Title: Daphnia magna Small nuclear ribonucleoprotein Sm D1 (APZ42_011146) [A0A0N8DC65]

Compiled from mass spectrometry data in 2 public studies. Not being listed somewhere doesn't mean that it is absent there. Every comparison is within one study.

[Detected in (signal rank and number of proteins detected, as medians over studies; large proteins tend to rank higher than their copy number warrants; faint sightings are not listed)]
  gut — #850 of 5000 (1 study)
  whole organism — #860 of 2300 (1 study)
  whole body — #2100 of 4400 (1 study)